Title: Xenopus laevis dync2h1.L Cytoplasmic dynein 2 heavy chain 1 isoform X1

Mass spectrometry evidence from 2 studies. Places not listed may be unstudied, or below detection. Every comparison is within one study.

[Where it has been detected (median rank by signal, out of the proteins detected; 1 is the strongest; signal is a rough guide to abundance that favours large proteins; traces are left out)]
* oocytes  rank 2000 of 5100 (1 study)

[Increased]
* Xenopus laevis A6-MCI kidney epithelial cells (inducible Multicilin); dexamethasone (24 h) vs not induced: 2.4x (n=3)
* Xenopus laevis A6-MCI kidney epithelial cells (inducible Multicilin); dexamethasone (48 h) vs not induced: 9.9x (n=3)
* Xenopus laevis A6-MCI kidney epithelial cells (inducible Multicilin); dexamethasone (72 h) vs not induced: 14x (n=3)